## Venom proteome of Anchieta's cobra (Naja anchietae)

Lyophilized venom pooled from several Anchieta's cobras, a southern African member of the Uraeus subgenus, was digested whole with trypsin and analysed by label-free mass spectrometry without prior fractionation. Peptides were matched against all snake sequences in public databases, so many protein names refer to the closest known homologue from another cobra species rather than to a sequence from this species itself.

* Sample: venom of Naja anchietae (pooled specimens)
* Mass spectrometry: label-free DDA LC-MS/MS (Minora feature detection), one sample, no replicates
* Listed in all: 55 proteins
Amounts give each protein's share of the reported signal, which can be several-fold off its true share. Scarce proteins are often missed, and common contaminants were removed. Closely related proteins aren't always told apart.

| Gene or accession | Name | Amount (%) |
| --- | --- | --- |
| P01456 | Cytotoxin 1 | 65 |
| P01462 | Cytotoxin 2 | 22 |
| P01400 | Weak toxin S4C11 | 2.5 |
| P62394 | Cytotoxin 11 | 1.7 |
| P01470 | Cytotoxin 3 | 1.2 |
| P01457 | Cytotoxin 5 | 1.1 |
| P01463 | Cytotoxin 2 | 0.86 |
| P01468 | Cytotoxin 1 | 0.64 |
| P01421 | Short neurotoxin 4 | 0.54 |
| P01461 | Cytotoxin 4 | 0.47 |
| P14541 | Cytotoxin homolog | 0.4 |
| A0A8C6Y1Y2 | ShKT domain-containing protein | 0.35 |
| P00986 | Kunitz-type serine protease inhibitor 2 | 0.3 |
| P0DL15 | Cysteine-rich venom protein annuliferin-b | 0.29 |
| P82885 | Thaicobrin | 0.26 |
| Q9PVK7 | Zinc metalloproteinase-disintegrin-like cobrin | 0.24 |
| Q7T1K6 | Cysteine-rich venom protein natrin-1 | 0.2 |
| P01401 | Weak toxin CM-11 | 0.17 |
| P61899 | Venom nerve growth factor | 0.15 |
| P01399 | Weak toxin CM-13b | 0.14 |
| Q5YF89 | Venom nerve growth factor 2 | 0.12 |
| P68418 | Short neurotoxin 1 | 0.12 |
| A0A8C6XIZ9 | Uncharacterized protein | 0.11 |
| Q91132 | Cobra venom factor | 0.084 |
| P01455 | Cytotoxin 1 | 0.067 |
| P0DUG4 | Phospholipase A2 TI-Nh | 0.044 |
| A0A2D0TC04 | Venom phosphodiesterase | 0.042 |
| A0A2I4HXH5 | Snake venom 5'-nucleotidase | 0.038 |
| P01458 | Cytotoxin 3 | 0.038 |
| Q9W717 | Neurotoxin-like protein NTL2 | 0.032 |
| A0A8C7E3T9 | SCP domain-containing protein | 0.027 |
| A0A8C6V9N4 | L-amino-acid oxidase | 0.023 |
| A0A8C7E0P1 | phospholipase A2 | 0.021 |
| Q10749 | Snake venom metalloproteinase-disintegrin-like mocarhagin | 0.019 |
| A0A8C6X9A7 | Endonuclease domain-containing 1 protein | 0.017 |
| A0A8C6XFM5 | Uncharacterized protein | 0.015 |
| TNFRSF11B | TNF receptor superfamily member 11b | 0.014 |
| P01442 | Cytotoxin 2 | 0.013 |
| P29181 | Weak neurotoxin 7 | 0.0078 |
| A0A8C7E4H5 | Complement C3 | 0.0056 |
| D5LMJ3 | Zinc metalloproteinase-disintegrin-like atrase-A | 0.0049 |
| A0A8C7DVT3 | 5'-nucleotidase | 0.0045 |
| D3TTC1 | Zinc metalloproteinase-disintegrin-like kaouthiagin-like | 0.0043 |
| ACHE | Acetylcholinesterase (Cartwright blood group) | 0.0039 |
| A0A8C6XEK1 | Complement C3 | 0.0038 |
| P83345 | Cytotoxin sagitoxin | 0.0035 |
| A0A8C7DXB0 | Complement C3 | 0.0028 |
| A0A8C6XYH4 | Glutathione peroxidase | 0.0027 |
| P0DL16 | Cysteine-rich venom protein mossambin | 0.00094 |
| A0A8C7E4F1 | Uncharacterized protein | 0.00067 |
| P01451 | Cytotoxin 1 | 0.00059 |
| P86540 | Cytotoxin 8 | 0.00044 |
| A0A8C6X8U0 | Albumin domain-containing protein | 0.00043 |
| A0A8C6X343 | UPAR/Ly6 domain-containing protein | 0.00019 |
| PKM | Pyruvate kinase M1/2 | 0.00003 |

Three-finger cytotoxins dominate the list, with cytotoxin 1 and cytotoxin 2 homologues far ahead of everything else, while short neurotoxins and weak toxins appear at much lower levels. Phospholipase A2 enzymes sit near the bottom, which fits the low phospholipase A2 content reported for Uraeus cobras.